DNAJC19, DnaJ heat shock protein family (Hsp40) member C19 in Chlorocebus sabaeus

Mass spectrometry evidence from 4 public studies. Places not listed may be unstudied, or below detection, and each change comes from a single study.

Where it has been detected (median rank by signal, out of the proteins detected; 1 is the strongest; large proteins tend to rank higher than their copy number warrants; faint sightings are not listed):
  COS-7 cells — rank 2400 of 7900 (1 study)
  Vero E6 cells (Chlorocebus sabaeus with Severe acute respiratory syndrome coronavirus 2) — rank 2700 of 5300 (2 studies, 2300 to 3200)
  Vero E6 cells — rank 2800 of 5100 (2 studies, 2000 to 3500)